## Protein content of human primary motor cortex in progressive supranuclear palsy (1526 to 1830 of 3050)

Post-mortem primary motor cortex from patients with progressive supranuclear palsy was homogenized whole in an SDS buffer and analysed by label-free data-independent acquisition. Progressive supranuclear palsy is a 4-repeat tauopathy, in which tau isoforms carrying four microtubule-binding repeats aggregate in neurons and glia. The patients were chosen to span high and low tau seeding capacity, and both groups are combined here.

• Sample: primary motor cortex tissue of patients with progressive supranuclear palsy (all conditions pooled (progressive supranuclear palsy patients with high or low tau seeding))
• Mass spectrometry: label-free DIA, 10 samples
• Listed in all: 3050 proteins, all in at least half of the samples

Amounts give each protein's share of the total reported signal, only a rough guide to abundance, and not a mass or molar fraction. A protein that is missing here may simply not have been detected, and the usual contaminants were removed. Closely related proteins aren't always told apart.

Serine/threonine-protein kinase OSR1 (OXSR1): 26 ppm; YLP motif-containing protein 1 (YLPM1): 26 ppm; Mitotic checkpoint protein BUB3 (BUB3): 26 ppm; Acyl-protein thioesterase 1 (LYPLA1): 26 ppm; Laminin subunit alpha-2 (LAMA2): 26 ppm; Carnitine O-palmitoyltransferase 1, liver isoform (CPT1A): 26 ppm; Importin subunit alpha-5 (KPNA1): 26 ppm; Dual specificity mitogen-activated protein kinase kinase 1 (MAP2K1): 26 ppm; Small ribosomal subunit protein uS17 (RPS11): 26 ppm; Apolipoprotein L2 (APOL2): 26 ppm; Caveolae-associated protein 1 (CAVIN1): 26 ppm; Methylmalonyl-CoA mutase, mitochondrial (MMUT): 26 ppm.
Vesicle-associated membrane protein 1 (VAMP1): 26 ppm; L-xylulose reductase (DCXR): 26 ppm; Beta-centractin (ACTR1B): 26 ppm; Large ribosomal subunit protein uL13 (RPL13A): 25 ppm; BCAS3 microtubule associated cell migration factor (BCAS3): 25 ppm; N-acetylneuraminate-9-phosphate synthase (NANS): 25 ppm; Heterogeneous nuclear ribonucleoprotein A0 (HNRNPA0): 25 ppm; CYFIP-related Rac1 interactor A (CYRIA): 25 ppm; Serine--tRNA ligase, cytoplasmic (SARS1): 25 ppm; Membrane-associated guanylate kinase, WW and PDZ domain-containing protein 1 (MAGI1): 25 ppm; Diphosphoinositol polyphosphate phosphohydrolase 1 (NUDT3): 25 ppm; CCHC-type zinc finger nucleic acid binding protein (CNBP): 25 ppm.
Cytoplasmic FMR1-interacting protein 2 (CYFIP2): 25 ppm; Bifunctional glutamate/proline--tRNA ligase (EPRS1): 25 ppm; PDZ and LIM domain protein 5 (PDLIM5): 25 ppm; Cytoplasmic FMR1-interacting protein 1 (CYFIP1): 25 ppm; Adenosylhomocysteinase 3 (AHCYL2): 25 ppm; Rho-associated protein kinase 2 (ROCK2): 25 ppm; Sorting nexin-2 (SNX2): 25 ppm; Copine-5 (CPNE5): 25 ppm; Rho GTPase-activating protein 23 (ARHGAP23): 25 ppm; Glycerol-3-phosphate dehydrogenase [NAD(+)], cytoplasmic (GPD1): 25 ppm; Large ribosomal subunit protein eL24 (RPL24): 25 ppm; Neuroendocrine protein 7B2 (SCG5): 25 ppm.
Sortilin (SORT1): 25 ppm; Protein FAM171B (FAM171B): 25 ppm; Dynein light chain 2, cytoplasmic (DYNLL2): 25 ppm; Hormone-sensitive lipase (LIPE): 25 ppm; Regulator of G-protein signaling 6 (RGS6): 25 ppm; Small ribosomal subunit protein uS10 (RPS20): 25 ppm; Phospholipid phosphatase 3 (PLPP3): 25 ppm; Eukaryotic translation initiation factor 5A-1 (EIF5A): 25 ppm; Inositol-trisphosphate 3-kinase A (ITPKA): 25 ppm; COP9 signalosome complex subunit 4 (COPS4): 24 ppm; Glycogen synthase kinase-3 beta (GSK3B): 24 ppm; (3R)-3-hydroxyacyl-CoA dehydrogenase (HSD17B8): 24 ppm.
Large ribosomal subunit protein uL2 (RPL8): 24 ppm; Signal-induced proliferation-associated 1-like protein 1 (SIPA1L1): 24 ppm; Guanine nucleotide-binding protein G(i) subunit alpha-3 (GNAI3): 24 ppm; 26S proteasome non-ATPase regulatory subunit 1 (PSMD1): 24 ppm; Eukaryotic translation initiation factor 3 subunit A (EIF3A): 24 ppm; PDZ domain-containing protein 11 (PDZD11): 24 ppm; Long-chain-fatty-acid--CoA ligase 6 (ACSL6): 24 ppm; Proteasome subunit beta type-5 (PSMB5): 24 ppm; Misshapen-like kinase 1 (MINK1): 24 ppm; Mitochondrial import receptor subunit TOM34 (TOMM34): 24 ppm; Mitochondrial carrier homolog 1 (MTCH1): 24 ppm; Bcl-2-like protein 13 (BCL2L13): 24 ppm.
Medium-chain specific acyl-CoA dehydrogenase, mitochondrial (ACADM): 24 ppm; Calcipressin-1 (RCAN1): 24 ppm; AH receptor-interacting protein (AIP): 24 ppm; Putative peptidyl-tRNA hydrolase PTRHD1 (PTRHD1): 24 ppm; Homer protein homolog 3 (HOMER3): 24 ppm; Large ribosomal subunit protein uL14 (RPL23): 23 ppm; MICOS complex subunit MIC25 (CHCHD6): 23 ppm; Neurabin-1 (PPP1R9A): 23 ppm; SPRY domain-containing protein 7 (SPRYD7): 23 ppm; 26S proteasome non-ATPase regulatory subunit 3 (PSMD3): 23 ppm; BTB/POZ domain-containing protein KCTD12 (KCTD12): 23 ppm; Gamma-aminobutyric acid type B receptor subunit 1 (GABBR1): 23 ppm.
Cyclic AMP-responsive element-binding protein 1 (CREB1): 23 ppm; Protein kinase C epsilon type (PRKCE): 23 ppm; AP-3 complex subunit delta-1 (AP3D1): 23 ppm; Protein FAM171A1 (FAM171A1): 23 ppm; Leucine-rich repeat-containing protein 20 (LRRC20): 23 ppm; Voltage-dependent N-type calcium channel subunit alpha-1B (CACNA1B): 23 ppm; IST1 homolog (IST1): 23 ppm; Prostaglandin reductase 3 (PTGR3): 23 ppm; Mitochondrial import inner membrane translocase subunit Tim9 (TIMM9): 23 ppm; Protein canopy homolog 2 (CNPY2): 23 ppm; Reticulon-4 receptor-like 2 (RTN4RL2): 23 ppm; Dehydrogenase/reductase SDR family member 7 (DHRS7): 23 ppm.
Mid1-interacting protein 1 (MID1IP1): 23 ppm; Pleckstrin homology domain-containing family A member 6 (PLEKHA6): 23 ppm; Protein TFG (TFG): 23 ppm; BSD domain-containing protein 1 (BSDC1): 22 ppm; PRA1 family protein 3 (ARL6IP5): 22 ppm; Voltage-dependent L-type calcium channel subunit beta-1 (CACNB1): 22 ppm; Dolichyl-diphosphooligosaccharide--protein glycosyltransferase subunit 1 (RPN1): 22 ppm; Gamma-glutamylcyclotransferase (GGCT): 22 ppm; Proteasome subunit beta type-1 (PSMB1): 22 ppm; Microtubule-associated serine/threonine-protein kinase 1 (MAST1): 22 ppm; Vinculin (VCL): 22 ppm; Actin-like protein 6B (ACTL6B): 22 ppm.
Tropomyosin alpha-3 chain (TPM3): 22 ppm; Dual specificity calcium/calmodulin-dependent 3',5'-cyclic nucleotide phosphodiesterase 1B (PDE1B): 22 ppm; Protein phosphatase methylesterase 1 (PPME1): 22 ppm; ADP-ribosylation factor 6 (ARF6): 22 ppm; GTPase HRas (HRAS): 22 ppm; Rho GTPase-activating protein 32 (ARHGAP32): 22 ppm; Glutaryl-CoA dehydrogenase, mitochondrial (GCDH): 22 ppm; Proteasome subunit beta type-7 (PSMB7): 22 ppm; DNA-dependent protein kinase catalytic subunit (PRKDC): 22 ppm; Cx9C motif-containing protein 4 (CMC4): 22 ppm; Phosphatidylinositol transfer protein alpha isoform (PITPNA): 22 ppm; U5 small nuclear ribonucleoprotein TSSC4 (TSSC4): 22 ppm.
Ubiquitin-like modifier-activating enzyme ATG7 (ATG7): 22 ppm; Probable ATP-dependent RNA helicase DDX6 (DDX6): 22 ppm; Serine/arginine repetitive matrix protein 2 (SRRM2): 22 ppm; Plastin-3 (PLS3): 22 ppm; Neogenin (NEO1): 22 ppm; Tensin-3 (TNS3): 22 ppm; E3 SUMO-protein ligase RanBP2 (RANBP2): 22 ppm; SPARC (SPARC): 22 ppm; Putative WAS protein family homolog 3 (WASH3P): 22 ppm; Pleckstrin homology domain-containing family B member 1 (PLEKHB1): 22 ppm; Coiled-coil-helix-coiled-coil-helix domain-containing protein 7 (CHCHD7): 21 ppm; Endoplasmic reticulum resident protein 44 (ERP44): 21 ppm.
Histone H2A type 1 (H2AC11): 21 ppm; FXYD domain-containing ion transport regulator 6 (FXYD6): 21 ppm; Heterogeneous nuclear ribonucleoprotein A/B (HNRNPAB): 21 ppm; Carnosine synthase 1 (CARNS1): 21 ppm; Eukaryotic translation initiation factor 2 subunit 3 (EIF2S3): 21 ppm; Dynein axonemal heavy chain 2 (DNAH2): 21 ppm; SH3 and multiple ankyrin repeat domains protein 1 (SHANK1): 21 ppm; Presequence protease, mitochondrial (PITRM1): 21 ppm; Apical junction component 1 homolog (AJM1): 21 ppm; D-glutamate cyclase, mitochondrial (DGLUCY): 21 ppm; Rho GTPase-activating protein 39 (ARHGAP39): 21 ppm; Geranylgeranyl transferase type-2 subunit alpha (RABGGTA): 21 ppm.
E3 ubiquitin-protein ligase CBL (CBL): 21 ppm; Stromal membrane-associated protein 2 (SMAP2): 21 ppm; AP-1 complex subunit mu-1 (AP1M1): 21 ppm; Kinesin light chain 4 (KLC4): 21 ppm; Pleckstrin homology domain-containing family A member 1 (PLEKHA1): 21 ppm; Rab GTPase-binding effector protein 1 (RABEP1): 21 ppm; Ras-related protein Rap-1A (RAP1A): 21 ppm; PH and SEC7 domain-containing protein 2 (PSD2): 21 ppm; Cullin-3 (CUL3): 21 ppm; Ras-related protein Rap-1b (RAP1B): 21 ppm; [Pyruvate dehydrogenase (acetyl-transferring)] kinase isozyme 3, mitochondrial (PDK3): 21 ppm; Reticulophagy regulator 2 (RETREG2): 21 ppm.
Cadherin-6 (CDH6): 21 ppm; Mitofusin-2 (MFN2): 21 ppm; Regulation of nuclear pre-mRNA domain-containing protein 2 (RPRD2): 21 ppm; Cocaine- and amphetamine-regulated transcript protein (CARTPT): 21 ppm; Seizure 6-like protein 2 (SEZ6L2): 20 ppm; Serine/threonine-protein kinase DCLK2 (DCLK2): 20 ppm; Voltage-gated potassium channel subunit beta-2 (KCNAB2): 20 ppm; Probable RNA-binding protein EIF1AD (EIF1AD): 20 ppm; Rap1 GTPase-activating protein 2 (RAP1GAP2): 20 ppm; SEC14-like protein 2 (SEC14L2): 20 ppm; Annexin A2 (ANXA2): 20 ppm; Ran GTPase-activating protein 1 (RANGAP1): 20 ppm.
Dynactin subunit 3 (DCTN3): 20 ppm; Kynurenine--oxoglutarate transaminase 3 (KYAT3): 20 ppm; Heme oxygenase 2 (HMOX2): 20 ppm; Large ribosomal subunit protein eL19 (RPL19): 20 ppm; COP9 signalosome complex subunit 6 (COPS6): 20 ppm; Poly(U)-binding-splicing factor PUF60 (PUF60): 20 ppm; N-acetylglucosamine-6-sulfatase (GNS): 20 ppm; Breast cancer anti-estrogen resistance protein 1 (BCAR1): 20 ppm; Vesicular inhibitory amino acid transporter (SLC32A1): 20 ppm; Tether containing UBX domain for GLUT4 (ASPSCR1): 20 ppm; Isocitrate dehydrogenase [NADP] cytoplasmic (IDH1): 20 ppm; Vesicle-trafficking protein SEC22b (SEC22B): 20 ppm.
Lysosome membrane protein 2 (SCARB2): 20 ppm; Tropomyosin alpha-4 chain (TPM4): 20 ppm; Protein cordon-bleu (COBL): 20 ppm; Ras-related protein Rab-23 (RAB23): 20 ppm; Kininogen-1 (KNG1): 20 ppm; Zinc transporter ZIP10 (SLC39A10): 20 ppm; Synaptotagmin-12 (SYT12): 20 ppm; ADP-ribosylation factor-binding protein GGA3 (GGA3): 19 ppm; Male-enhanced antigen 1 (MEA1): 19 ppm; Leucine-rich repeat-containing protein 59 (LRRC59): 19 ppm; Histone H2B type 1-K (H2BC12): 19 ppm; Leucine-rich repeat LGI family member 3 (LGI3): 19 ppm.
RNA-binding motif, single-stranded-interacting protein 1 (RBMS1): 19 ppm; C-Jun-amino-terminal kinase-interacting protein 3 (MAPK8IP3): 19 ppm; Guanine nucleotide-binding protein subunit beta-5 (GNB5): 19 ppm; SHC-transforming protein 3 (SHC3): 19 ppm; Myelin expression factor 2 (MYEF2): 19 ppm; Insulin-like growth factor-binding protein 7 (IGFBP7): 19 ppm; Mitochondrial import receptor subunit TOM40 homolog (TOMM40): 19 ppm; Multivesicular body subunit 12B (MVB12B): 19 ppm; Calcium/calmodulin-dependent protein kinase kinase 1 (CAMKK1): 19 ppm; Sodium/hydrogen exchanger 1 (SLC9A1): 19 ppm; 6-phosphofructo-2-kinase/fructose-2,6-bisphosphatase 2 (PFKFB2): 19 ppm; Peroxynitrite isomerase THAP4 (THAP4): 19 ppm.
Acyl-coenzyme A thioesterase MBLAC2 (MBLAC2): 19 ppm; SH2 domain-containing adapter protein D (SHD): 19 ppm; Ubiquitin carboxyl-terminal hydrolase isozyme L3 (UCHL3): 19 ppm; 2',5'-phosphodiesterase 12 (PDE12): 19 ppm; RuvB-like 1 (RUVBL1): 19 ppm; 2-oxoisovalerate dehydrogenase subunit beta, mitochondrial (BCKDHB): 19 ppm; Actin-binding protein WASF3 (WASF3): 19 ppm; Aldehyde dehydrogenase 1A1 (ALDH1A1): 19 ppm; Microtubule-associated protein RP/EB family member 1 (MAPRE1): 19 ppm; Large ribosomal subunit protein eL13 (RPL13): 19 ppm; Glucosamine-6-phosphate deaminase 1 (GNPDA1): 19 ppm; Phosphatidylinositol-3,5-bisphosphate 3-phosphatase MTMR2 (MTMR2): 19 ppm.
Ena/VASP-like protein (EVL): 19 ppm; Protein MTSS 2 (MTSS2): 18 ppm; Amyloid-beta A4 precursor protein-binding family A member 1 (APBA1): 18 ppm; Double-stranded RNA-binding protein Staufen homolog 1 (STAU1): 18 ppm; FMR1-interacting protein NUFIP2 (NUFIP2): 18 ppm; Metaxin-1 (MTX1): 18 ppm; Protein enabled homolog (ENAH): 18 ppm; T-box brain protein 1 (TBR1): 18 ppm; Nuclear distribution protein nudE-like 1 (NDEL1): 18 ppm; Potassium/sodium hyperpolarization-activated cyclic nucleotide-gated channel 2 (HCN2): 18 ppm; Peptidyl-prolyl cis-trans isomerase H (PPIH): 18 ppm; Transmembrane protein 33 (TMEM33): 18 ppm.
ADP-ribose pyrophosphatase, mitochondrial (NUDT9): 18 ppm; Cytidine deaminase (CDA): 18 ppm; Nicotinamide phosphoribosyltransferase (NAMPT): 18 ppm; Persulfide dioxygenase ETHE1, mitochondrial (ETHE1): 18 ppm; Rho guanine nucleotide exchange factor 11 (ARHGEF11): 18 ppm; Volume-regulated anion channel subunit LRRC8A (LRRC8A): 18 ppm; Ras-related protein Rab-18 (RAB18): 18 ppm; Coiled-coil domain-containing protein 177 (CCDC177): 18 ppm; Bis(5'-adenosyl)-triphosphatase (FHIT): 18 ppm; G-protein coupled receptor 37-like 1 (GPR37L1): 18 ppm; Dipeptidyl peptidase 2 (DPP7): 18 ppm; Dehydrogenase/reductase SDR family member 4 (DHRS4): 18 ppm.
5'-3' exonuclease PLD3 (PLD3): 18 ppm; Major vault protein (MVP): 18 ppm; Fibronectin (FN1): 18 ppm; Diacylglycerol kinase iota (DGKI): 18 ppm; Gamma-aminobutyric acid type B receptor subunit 2 (GABBR2): 18 ppm; Mitogen-activated protein kinase 3 (MAPK3): 18 ppm; Signal recognition particle subunit SRP68 (SRP68): 18 ppm; Isoleucine--tRNA ligase, cytoplasmic (IARS1): 18 ppm; Arf-GAP with dual PH domain-containing protein 1 (ADAP1): 18 ppm; NAD(P)H-hydrate epimerase (NAXE): 18 ppm; TAR DNA-binding protein 43 (TARDBP): 18 ppm; Small VCP/p97-interacting protein (SVIP): 18 ppm.
Ras-related protein Rab-5A (RAB5A): 18 ppm; Lysozyme C (LYZ): 17 ppm; Phosphomevalonate kinase (PMVK): 17 ppm; Prostaglandin E synthase 2 (PTGES2): 17 ppm; EGF-containing fibulin-like extracellular matrix protein 1 (EFEMP1): 17 ppm; Protein LYRIC (MTDH): 17 ppm; Arf-GAP with GTPase, ANK repeat and PH domain-containing protein 3 (AGAP3): 17 ppm; Vacuolar protein sorting-associated protein 26B (VPS26B): 17 ppm; Aftiphilin (AFTPH): 17 ppm; Potassium voltage-gated channel subfamily A member 2 (KCNA2): 17 ppm; Ras-related protein Rab-4A (RAB4A): 17 ppm; Sulfite oxidase, mitochondrial (SUOX): 17 ppm.
Calcium/calmodulin-dependent protein kinase type 1D (CAMK1D): 17 ppm; Prostaglandin reductase 1 (PTGR1): 17 ppm; Immunoglobulin heavy constant gamma 3 (IGHG3): 17 ppm; Large ribosomal subunit protein uL23 (RPL23A): 17 ppm; WASH complex subunit 3 (WASHC3): 17 ppm; Ras-specific guanine nucleotide-releasing factor 2 (RASGRF2): 17 ppm; Protein PAXX (PAXX): 17 ppm; Vacuolar protein sorting-associated protein 29 (VPS29): 17 ppm; 1-phosphatidylinositol 4,5-bisphosphate phosphodiesterase delta-1 (PLCD1): 17 ppm; Cytoplasmic dynein 1 light intermediate chain 1 (DYNC1LI1): 17 ppm; Ganglioside-induced differentiation-associated protein 1-like 1 (GDAP1L1): 17 ppm; Sorbitol dehydrogenase (SORD): 17 ppm.
CNK3/IPCEF1 fusion protein (CNK3/IPCEF1): 17 ppm; UDP-N-acetylglucosamine--peptide N-acetylglucosaminyltransferase 110 kDa subunit (OGT): 17 ppm; AN1-type zinc finger protein 2B (ZFAND2B): 17 ppm; Trifunctional purine biosynthetic protein adenosine-3 (GART): 17 ppm; Proteasome subunit beta type-2 (PSMB2): 17 ppm; Staphylococcal nuclease domain-containing protein 1 (SND1): 17 ppm; 26S proteasome non-ATPase regulatory subunit 6 (PSMD6): 17 ppm; Peptidyl-prolyl cis-trans isomerase FKBP1B (FKBP1B): 17 ppm; Rab3 GTPase-activating protein catalytic subunit (RAB3GAP1): 17 ppm; Isochorismatase domain-containing protein 2 (ISOC2): 17 ppm; Annexin A1 (ANXA1): 17 ppm; Rab-like protein 3 (RABL3): 17 ppm.
NEDD8-activating enzyme E1 catalytic subunit (UBA3): 17 ppm; Regulator of nonsense transcripts 1 (UPF1): 17 ppm; E3 ubiquitin-protein ligase RNF114 (RNF114): 17 ppm; Ubiquitin carboxyl-terminal hydrolase isozyme L5 (UCHL5): 17 ppm; Neutral cholesterol ester hydrolase 1 (NCEH1): 17 ppm; Tripartite motif-containing protein 3 (TRIM3): 17 ppm; DnaJ homolog subfamily C member 11 (DNAJC11): 16 ppm; Small ribosomal subunit protein uS7 (RPS5): 16 ppm; 3'(2'),5'-bisphosphate nucleotidase 1 (BPNT1): 16 ppm; Synaptoporin (SYNPR): 16 ppm; Replication protein A 32 kDa subunit (RPA2): 16 ppm; Potassium voltage-gated channel subfamily A member 1 (KCNA1): 16 ppm.
Angiotensinogen (AGT): 16 ppm; Small ribosomal subunit protein eS1 (RPS3A): 16 ppm; Oxysterol-binding protein-related protein 1 (OSBPL1A): 16 ppm; Plexin-B2 (PLXNB2): 16 ppm; COP9 signalosome complex subunit 7a (COPS7A): 16 ppm; Cytosolic iron-sulfur assembly component 2B (CIAO2B): 16 ppm; Heterogeneous nuclear ribonucleoprotein R (HNRNPR): 16 ppm; Inositol polyphosphate 5-phosphatase OCRL (OCRL): 16 ppm; Multifunctional methyltransferase subunit TRM112-like protein (TRMT112): 16 ppm; Arginine--tRNA ligase, cytoplasmic (RARS1): 16 ppm; Ubiquitin-like-conjugating enzyme ATG3 (ATG3): 16 ppm; Biliverdin reductase A (BLVRA): 16 ppm.
Actin, alpha cardiac muscle 1 (ACTC1): 16 ppm; Prolargin (PRELP): 16 ppm; 26S proteasome regulatory subunit 6B (PSMC4): 16 ppm; Growth hormone-inducible transmembrane protein (GHITM): 16 ppm; Stromal interaction molecule 1 (STIM1): 16 ppm.